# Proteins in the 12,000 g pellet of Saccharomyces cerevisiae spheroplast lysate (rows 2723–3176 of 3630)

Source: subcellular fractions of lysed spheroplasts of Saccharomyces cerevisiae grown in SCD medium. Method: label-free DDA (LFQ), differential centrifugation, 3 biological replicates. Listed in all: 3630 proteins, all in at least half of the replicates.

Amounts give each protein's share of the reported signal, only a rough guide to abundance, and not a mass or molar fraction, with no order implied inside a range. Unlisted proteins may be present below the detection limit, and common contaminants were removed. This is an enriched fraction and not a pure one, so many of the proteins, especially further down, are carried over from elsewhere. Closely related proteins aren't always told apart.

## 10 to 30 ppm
Symbol,Protein name
ABZ1,Aminodeoxychorismate synthase
ADD66,Proteasome assembly chaperone 2
ADR1,Regulatory protein ADR1
AGE1,ADP-ribosylation factor GTPase-activating protein effector protein 1
AHC2,ADA histone acetyltransferase complex component 2
AIM18,"Altered inheritance of mitochondria protein 18, mitochondrial"
ALG3,"Dol-P-Man:Man(5)GlcNAc(2)-PP-Dol alpha-1,3-mannosyltransferase"
ALK2,Serine/threonine-protein kinase Haspin homolog ALK2
ALT2,Inactive alanine aminotransferase
AMF1,Low affinity ammonium transporter
APC1,Anaphase-promoting complex subunit 1
AQR1,Probable transporter AQR1
ARH1,"Probable NADPH:adrenodoxin oxidoreductase, mitochondrial"
ARP6,Actin-like protein ARP6
ART10,Arrestin-related trafficking adapter 10
ART5,Arrestin-related trafficking adapter 5
ASI1,ERAD-associated E3 ubiquitin-protein ligase ASI1
ASK1,DASH complex subunit ASK1
ATC1,Protein ATC1/LIC4
ATG11,Autophagy-related protein 11
ATG15,Putative lipase ATG15
ATG19,Autophagy-related protein 19
ATG2,Autophagy-related protein 2
ATG33,Autophagy-related protein 33
ATG44,Mitofissin
ATP18,"ATP synthase subunit J, mitochondrial"
ATX1,Copper chaperone ATX1
AVL9,Late secretory pathway protein AVL9
AVO1,Target of rapamycin complex 2 subunit AVO1
AVT2,Vacuolar amino acid transporter 2
BCH2,Protein BCH2
BDF2,Bromodomain-containing factor 2
BDP1,Transcription factor TFIIIB component B''
BET2,Geranylgeranyl transferase type-2 subunit beta
BET5,Trafficking protein particle complex subunit BET5
BIG1,Protein BIG1
BIT61,Target of rapamycin complex 2 subunit BIT61
BMT2,25S rRNA (adenine(2142)-N(1))-methyltransferase
BMT5,25S rRNA (uridine(2634)-N(3))-methyltransferase
BMT6,25S rRNA (uridine(2843)-N(3))-methyltransferase
BNR1,BNI1-related protein 1
BOP3,Protein BOP3
BOR1,Boron transporter 1
BPH1,Beige protein homolog 1
BRF1,Transcription factor IIIB 70 kDa subunit
BTN2,Protein BTN2
BUD13,Pre-mRNA-splicing factor CWC26
BUR6,Negative cofactor 2 complex subunit alpha
CAB3,Coenzyme A biosynthesis protein 3
CAB4,Phosphopantetheine adenylyltransferase
CAF130,Protein CAF130
CAR2,Ornithine aminotransferase
CBP1,Cytochrome B pre-mRNA-processing protein 1
CCL1,Cyclin CCL1
CDC123,Translation initiation factor eIF2 assembly protein
CDC16,Anaphase-promoting complex subunit CDC16
CDC7,Cell division control protein 7
CGI121,EKC/KEOPS complex subunit CGI121
CHZ1,Histone H2A.Z-specific chaperone CHZ1
CLF1,Pre-mRNA-splicing factor CLF1
CMR1,DNA damage-binding protein CMR1
CNA1,Serine/threonine-protein phosphatase 2B catalytic subunit A1
CNE1,Calnexin homolog
COQ3,"Ubiquinone biosynthesis O-methyltransferase, mitochondrial"
COS8,Protein COS8
COS9,Protein COS9
CSA1,CDC5 pindle pole body anchor protein 1
CSH1,Mannosyl phosphorylinositol ceramide synthase CSH1
CTF18,Chromosome transmission fidelity protein 18
CTK3,CTD kinase subunit gamma
CTS2,Sporulation-specific chitinase 2
CUE2,Endonuclease CUE2
CUS1,Cold sensitive U2 snRNA suppressor 1
CWC25,Pre-mRNA-splicing factor CWC25
DAL81,Transcriptional activator protein DAL81
DDI1,DNA damage-inducible protein 1
DER1,Degradation in the endoplasmic reticulum protein 1
DGA1,Diacylglycerol O-acyltransferase 1
DIA1,Protein DIA1
DIB1,Spliceosomal protein DIB1
DLS1,Protein DLS1
DNM1,Dynamin-related protein DNM1
DSD1,D-serine dehydratase
DSE4,"Glucan endo-1,3-beta-D-glucosidase 1"
DSS4,Protein DSS4
DUN1,DNA damage response protein kinase DUN1
"DUR1,2",Urea amidolyase
DUS4,tRNA-dihydrouridine(20a/20b) synthase [NAD(P)+]
EAF5,Chromatin modification-related protein EAF5
EAF7,Chromatin modification-related protein EAF7
ECI1,"3,2-trans-enoyl-CoA isomerase"
ECM2,Pre-mRNA-splicing factor SLT11
ECM27,Protein ECM27
ECM29,Proteasome component ECM29
ECM3,Protein ECM3
EFM4,Protein-lysine N-methyltransferase EFM4
EGH1,Ergosteryl-beta-glucosidase
ELG1,Telomere length regulation protein ELG1
EMI2,Putative glucokinase-2
EMP46,Protein EMP46
ESA1,Histone acetyltransferase ESA1
ESL1,EST/SMG-like protein 1
ESL2,EST/SMG-like protein 2
EUC1,Transcription factor-like protein EUC1
FAR10,Factor arrest protein 10
FAR11,Factor arrest protein 11
FAR7,Factor arrest protein 7
FDO1,Protein FDO1
FIG4,Polyphosphoinositide phosphatase
FMN1,Riboflavin kinase
FRE4,Ferric reductase transmembrane component 4
FRQ1,Calcium-binding protein NCS-1
FSH2,Family of serine hydrolases 2
FSH3,Family of serine hydrolases 3
FUR4,Uracil permease
FYV10,GID complex subunit 9
FYV7,rRNA-processing protein FYV7
FZF1,Zinc finger protein FZF1
GAB1,GPI transamidase component GAB1
GAL83,SNF1 protein kinase subunit beta-3
GCG1,Glutathione-specific gamma-glutamylcyclotransferase
GIC2,GTPase-interacting component 2
GIS1,Transcriptional activator/repressor GIS1
GLD1,Golgi/endosome-localized DSC protein 1
GLO2,"Hydroxyacylglutathione hydrolase, cytoplasmic isozyme"
GMC1,Putative multicopper oxidase GMC1
GNA1,Glucosamine 6-phosphate N-acetyltransferase
GPI14,GPI mannosyltransferase 1
GPN3,GPN-loop GTPase 3
GRC3,Polynucleotide 5'-hydroxyl-kinase GRC3
GRR1,SCF E3 ubiquitin ligase complex F-box protein GRR1
GUP1,Membrane-bound O-acyltransferase GUP1
GYL1,Probable GTPase-activating protein GYL1
GYP6,GTPase-activating protein GYP6
GYP8,GTPase-activating protein GYP8
HAL9,Halotolerance protein 9
HAP1,Heme-responsive zinc finger transcription factor HAP1
HAP5,Transcriptional activator HAP5
HAT2,Histone acetyltransferase type B subunit 2
HCS1,DNA polymerase alpha-associated DNA helicase A
HDA3,HDA1 complex subunit 3
HEM12,Uroporphyrinogen decarboxylase
HEM4,Uroporphyrinogen-III synthase
HFA1,"Acetyl-CoA carboxylase, mitochondrial"
HIF1,HAT1-interacting factor 1
HIT1,Protein HIT1
HMS2,Probable transcription factor HMS2
HNT2,Bis(5'-adenosyl)-triphosphatase
HOS4,Protein HOS4
HRQ1,ATP-dependent helicase HRQ1
HSH49,Protein HSH49
HSP12,12 kDa heat shock protein
HSP26,Heat shock protein 26
HSV2,SVP1-like protein 2
HUB1,Ubiquitin-like modifier HUB1
HUT1,UDP-galactose transporter homolog 1
HYM1,Protein HYM1
IAH1,Isoamyl acetate-hydrolyzing esterase
IBD2,Protein IBD2
IES2,Ino eighty subunit 2
IES4,Ino eighty subunit 4
IES6,Chromatin-remodeling complex subunit IES6
IGO1,mRNA stability protein IGO1
IRC5,Uncharacterized ATP-dependent helicase IRC5
IRS4,Increased rDNA silencing protein 4
ISM1,"Isoleucine--tRNA ligase, mitochondrial"
JIP4,Uncharacterized protein JIP4
JLP2,Protein JLP2
KAP122,Importin beta-like protein KAP122
KCH1,Low affinity K(+) transporter 1
KEL2,Kelch repeat-containing protein 2
KRE28,Outer kinetochore KNL1 complex subunit KRE28
KRE29,DNA repair protein KRE29
LAG2,Cullin-associated NEDD8-dissociated protein 1 homolog
LAM1,Membrane-anchored lipid-binding protein LAM1
LAS1,Protein LAS1
LCD1,DNA damage checkpoint protein LCD1
LDB19,Protein LDB19
LDO16,Lipid droplet organization protein LDO16
LOS1,Exportin-T
LPL1,Lipid droplet phospholipase 1
LSB5,LAS seventeen-binding protein 5
LST7,Protein LST7
LTE1,Guanine nucleotide exchange factor LTE1
LUC7,Protein LUC7
LYS14,Lysine biosynthesis regulatory protein LYS14
MAF1,Repressor of RNA polymerase III transcription MAF1
MAK10,"N-alpha-acetyltransferase 35, NatC auxiliary subunit"
MCH4,Probable transporter MCH4
MCM10,Minichromosome maintenance protein 10
MCM16,Inner kinetochore subunit MCM16
MDE1,Methylthioribulose-1-phosphate dehydratase
MED2,Mediator of RNA polymerase II transcription subunit 2
MED6,Mediator of RNA polymerase II transcription subunit 6
MED7,Mediator of RNA polymerase II transcription subunit 7
MET12,Methylenetetrahydrofolate reductase 1
MET31,Transcriptional regulator MET31
MGA2,Protein MGA2
MIG1,Regulatory protein MIG1
MKK2,MAP kinase kinase MKK2/SSP33
MLF3,Protein MLF3
MNN4,Mannosyltransferase regulator 4
MPC3,Mitochondrial pyruvate carrier 3
MPH1,ATP-dependent DNA helicase MPH1
MPO1,2-hydroxy-palmitic acid dioxygenase MPO1
MSC1,Meiotic sister chromatid recombination protein 1
MSC3,Meiotic sister-chromatid recombination protein 3
MSE1,"Glutamate--tRNA ligase, mitochondrial"
MSN1,Protein MSN1
MSN5,Protein MSN5
MSP1,Outer mitochondrial transmembrane helix translocase
MSW1,"Tryptophan--tRNA ligase, mitochondrial"
MTR10,mRNA transport regulator MTR10
MUD1,U1 small nuclear ribonucleoprotein A
MUM2,Protein MUM2
MYO1,Myosin-1
NAM9,Small ribosomal subunit protein uS4m
NAR1,Cytosolic Fe-S cluster assembly factor NAR1
NGL2,RNA exonuclease NGL2
NGR1,Negative growth regulatory protein NGR1
NMD2,Nonsense-mediated mRNA decay protein 2
NMD5,Nonsense-mediated mRNA decay protein 5
NNR2,ATP-dependent (S)-NAD(P)H-hydrate dehydratase
NNT1,Protein N-terminal and lysine N-methyltransferase EFM7
NOP19,Nucleolar protein 19
NPR3,Nitrogen permease regulator 3
NPY1,NAD-capped RNA hydrolase NPY1
NRK1,Nicotinamide riboside kinase
NSL1,Kinetochore-associated protein NSL1
NTO1,NuA3 HAT complex component NTO1
NUF2,Kinetochore protein NUF2
NUP1,Nucleoporin NUP1
NVJ1,Nucleus-vacuole junction protein 1
OCA1,Putative tyrosine-protein phosphatase OCA1
OCA4,Protein OCA4
OCA5,Oxidant-induced cell-cycle arrest protein 5
OPY1,Pleckstrin homology domain protein OPY1
OTU2,OTU domain-containing protein 2
OXP1,5-oxoprolinase
PAC1,Nuclear distribution protein PAC1
PAN2,PAN2-PAN3 deadenylation complex catalytic subunit PAN2
PCC1,EKC/KEOPS complex subunit PCC1
PDC2,Protein PDC2
PER1,Protein PER1
PER33,Pore and endoplasmic reticulum protein of 33 kDa
PET112,"Glutamyl-tRNA(Gln) amidotransferase subunit B, mitochondrial"
PEX10,Peroxisome biogenesis factor 10
PEX19,Peroxisomal membrane protein import receptor PEX19
PEX29,Peroxisomal membrane protein PEX29
PEX4,Ubiquitin-conjugating enzyme E2-21 kDa
PFA3,Palmitoyltransferase PFA3
PFA4,Palmitoyltransferase PFA4
PFK26,6-phosphofructo-2-kinase 1
PGD1,Mediator of RNA polymerase II transcription subunit 3
PIK1,Phosphatidylinositol 4-kinase PIK1
PLB3,Lysophospholipase 3
PMD1,Negative regulator of sporulation PMD1
PNG1,Peptide-N(4)-(N-acetyl-beta-glucosaminyl)asparagine amidase
PNS1,Protein PNS1
POF1,Nicotinamide mononucleotide adenylyltransferase
POP5,Ribonuclease P/MRP protein subunit POP5
POP7,Ribonucleases P/MRP protein subunit POP7
PPZ2,Serine/threonine-protein phosphatase PP-Z2
PRP11,Pre-mRNA-splicing factor PRP11
PRP18,Pre-mRNA-splicing factor 18
PRP21,Pre-mRNA-splicing factor PRP21
PRP28,Pre-mRNA-splicing ATP-dependent RNA helicase PRP28
PRP3,U4/U6 small nuclear ribonucleoprotein PRP3
PRP42,U1 small nuclear ribonucleoprotein component PRP42
PRP46,Pre-mRNA-splicing factor PRP46
PRP9,Pre-mRNA-splicing factor PRP9
PRX1,"Peroxiredoxin PRX1, mitochondrial"
PSH1,RING finger protein PSH1
PSK1,Serine/threonine-protein kinase PSK1
PSR2,Probable phosphatase PSR2
PTC5,"[Pyruvate dehydrogenase [acetyl-transferring]]-phosphatase 1, mitochondrial"
PTC6,"[Pyruvate dehydrogenase [acetyl-transferring]]-phosphatase 2, mitochondrial"
PTC7,"Protein phosphatase 2C homolog 7, mitochondrial"
PTP1,Tyrosine-protein phosphatase 1
PUS4,tRNA pseudouridine synthase 4
PXL1,Paxillin-like protein 1
PXP1,2-hydroxyacyl-CoA lyase
QCR6,"Cytochrome b-c1 complex subunit 6, mitochondrial"
QDR3,Quinidine resistance protein 3
RAD10,DNA repair protein RAD10
RAD16,DNA repair protein RAD16
RAD26,DNA repair and recombination protein RAD26
RAD7,DNA repair protein RAD7
RAV1,Regulator of V-ATPase in vacuolar membrane protein 1
RCN2,Regulator of calcineurin 2
RCR2,Protein RCR2
REG1,Resistance to glucose repression protein 1
REV1,DNA repair protein REV1
RHB1,GTP-binding protein RHB1
RIA1,Ribosome assembly protein 1
RIM13,Calpain-like protease 1
RKM4,Ribosomal lysine N-methyltransferase 4
RLM1,Transcription factor RLM1
RME1,Zinc finger protein RME1
RNH1,Ribonuclease H
RNH202,Ribonuclease H2 subunit B
RNY1,Ribonuclease T2-like
ROY1,Non-SCF-type F-box protein ROY1
RRD2,Serine/threonine-protein phosphatase 2A activator 2
RRM3,ATP-dependent DNA helicase RRM3
RRN10,RNA polymerase I-specific transcription initiation factor RRN10
RRN5,RNA polymerase I-specific transcription initiation factor RRN5
RRN9,RNA polymerase I-specific transcription initiation factor RRN9
RSM28,Small ribosomal subunit protein mS46
RTK1,Probable serine/threonine-protein kinase RTK1
RTT101,Cullin-8
RUD3,GRIP domain-containing protein RUD3
RUP1,UBA domain-containing protein RUP1
SAN1,Protein SAN1
SAP1,Protein SAP1
SAP190,SIT4-associating protein SAP190
SAP30,Transcriptional regulatory protein SAP30
SAS4,Something about silencing protein 4
SAS5,Something about silencing protein 5
SBE22,Protein SBE22
SCP1,Transgelin
SCS3,Acyl-coenzyme A diphosphatase SCS3
SDS24,Protein SDS24
SEC2,Rab guanine nucleotide exchange factor SEC2
SGF11,SAGA complex subunit SGF11
SGM1,Protein SGM1
SIP3,Membrane-anchored lipid-binding protein SIP3
SIR4,Regulatory protein SIR4
SIS2,Phosphopantothenoylcysteine decarboxylase subunit SIS2
SKN1,Beta-glucan synthesis-associated protein SKN1
SKY1,Serine/threonine-protein kinase SKY1
SLP1,Uncharacterized protein SLP1
SMP3,GPI mannosyltransferase 4
SNF11,Transcription regulatory protein SNF11
SNP1,U1 small nuclear ribonucleoprotein 70 kDa homolog
SNX41,Sorting nexin-41
SOK1,Protein SOK1
SOL1,6-phosphogluconolactonase-like protein 1
SPE1,Ornithine decarboxylase
SPE4,Spermine synthase SPE4
SPO73,Sporulation-specific protein 73
SQS1,Protein SQS1
SRB8,Mediator of RNA polymerase II transcription subunit 12
SRL2,Protein SRL2
SRN2,Protein SRN2
SSK1,Osmolarity two-component system protein SSK1
SSK2,MAP kinase kinase kinase SSK2
SSU72,RNA polymerase II subunit A C-terminal domain phosphatase SSU72
STE12,Protein STE12
STE5,Protein STE5
STE50,Protein STE50
STF2,ATPase-stabilizing factor 15 kDa protein
STP22,Suppressor protein STP22 of temperature-sensitive alpha-factor receptor and arginine permease
STP3,Zinc finger protein STP3
SWA2,Auxilin-like clathrin uncoating factor SWA2
SWC3,SWR1-complex protein 3
SWI6,Regulatory protein SWI6
SWP82,SWI/SNF global transcription activator complex subunit SWP82
SYC1,Protein SYC1
SYF2,Pre-mRNA-splicing factor SYF2
SYS1,Protein SYS1
TAD1,tRNA-specific adenosine deaminase 1
TAP42,Type 2A phosphatase-associated protein 42
TDA11,Topoisomerase I damage affected protein 11
TEA1,TY1 enhancer activator
TEX1,Protein TEX1
TFC8,Transcription factor tau 60 kDa subunit
TFG2,Transcription initiation factor IIF subunit beta
TGL4,Triacylglycerol lipase 4
TGL5,Triacylglycerol lipase 5
TGS1,Trimethylguanosine synthase
THI80,Thiamine pyrophosphokinase
TIM13,Mitochondrial import inner membrane translocase subunit TIM13
TIM23,Mitochondrial import inner membrane translocase subunit TIM23
TMS1,Membrane protein TMS1
TOM20,Mitochondrial import receptor subunit TOM20
TPT1,tRNA 2'-phosphotransferase
TRI1,Protein TRI1
TRK1,High-affinity potassium transport protein
TRM10,tRNA (guanine(9)-N1)-methyltransferase
TRM44,tRNA (uracil-O(2)-)-methyltransferase
TRM5,tRNA (guanine(37)-N(1))-methyltransferase
TRM732,tRNA (32-2'-O)-methyltransferase regulator TRM732
TRM9,tRNA (carboxymethyluridine(34)-5-O)-methyltransferase
TSC11,Target of rapamycin complex 2 subunit TSC11
TSR3,18S rRNA aminocarboxypropyltransferase
TUS1,Rho1 guanine nucleotide exchange factor TUS1
UBA4,Adenylyltransferase and sulfurtransferase UBA4
UBP14,Ubiquitin carboxyl-terminal hydrolase 14
UBP7,Ubiquitin carboxyl-terminal hydrolase 7
UBX6,UBX domain-containing protein 6
UFD4,Ubiquitin fusion degradation protein 4
UFO1,Ubiquitin ligase complex F-box protein UFO1
UGA1,4-aminobutyrate aminotransferase
UGA3,Transcriptional activator protein UGA3
ULP1,Ubiquitin-like-specific protease 1
ULS1,ATP-dependent helicase ULS1
UME6,Transcriptional regulatory protein UME6
UPF3,Nonsense-mediated mRNA decay protein 3
VHS2,Protein VHS2
VID27,Vacuolar import and degradation protein 27
VPS28,Vacuolar protein sorting-associated protein 28
VPS71,Vacuolar protein sorting-associated protein 71
VPS72,Vacuolar protein sorting-associated protein 72
WAR1,Weak acid resistance protein 1
XPT1,Xanthine phosphoribosyltransferase 1
YBL081W,Uncharacterized protein YBL081W
YBL086C,Uncharacterized protein YBL086C
YBR197C,Uncharacterized protein YBR197C
YBR238C,"RNA-binding protein RMD9-like, mitochondrial"
YBR242W,5'-deoxynucleotidase YBR242W
YCH1,CDC25-like phosphatase YCH1
YEA4,UDP-N-acetylglucosamine transporter YEA4
YER134C,Putative magnesium-dependent phosphatase YER134C
YGL117W,Uncharacterized protein YGL117W
YGL185C,Putative 2-hydroxyacid dehydrogenase YGL185C
YGR117C,Uncharacterized protein YGR117C
YGR122W,Uncharacterized protein YGR122W
YGR237C,Uncharacterized protein YGR237C
YHC3,Protein BTN1
YHL008C,Uncharacterized transporter YHL008C
YHM2,Citrate/oxoglutarate carrier protein
YHR122W,MIP18 family protein YHR122W
YHR138C,Uncharacterized protein YHR138C
YJR011C,Uncharacterized protein YJR011C
YKL018C-A,Uncharacterized protein YKL018C-A
YKL023W,Uncharacterized protein YKL023W
YKL069W,Free methionine-R-sulfoxide reductase
YLR036C,Uncharacterized protein YLR036C
YLR118C,Acyl-protein thioesterase 1
YLR126C,Putative glutamine amidotransferase YLR126C
YLR326W,Uncharacterized membrane protein YLR326W
YML079W,Uncharacterized protein YML079W
YMR1,Phosphoinositide 3-phosphatase
YMR124W,Uncharacterized protein YMR124W
YNG2,Chromatin modification-related protein YNG2
YNL011C,Uncharacterized protein YNL011C
YNL208W,Uncharacterized protein YNL208W
YNL234W,Uncharacterized globin-like protein YNL234W
YPC1,Alkaline ceramidase YPC1
YPL068C,Uncharacterized protein YPL068C
YPR003C,Putative sulfate transporter YPR003C
YPR010C-A,UPF0495 protein YPR010C-A
YPR022C,Zinc finger protein YPR022C
YPR089W,Dilute domain-containing protein YPR089W
YPR098C,Uncharacterized mitochondrial outer membrane protein YPR098C
YPT11,GTP-binding protein YPT11
YPT35,Endosomal/vacuolar adapter protein YPT35
YRF1-8/YRF1-5/YRF1-1,Y' element ATP-dependent helicase protein 1 copy 8
YSC84,Protein YSC84
YTH1,mRNA 3'-end-processing protein YTH1
YUH1,Ubiquitin carboxyl-terminal hydrolase YUH1
YUR1,Probable mannosyltransferase YUR1
ZTA1,Probable quinone oxidoreductase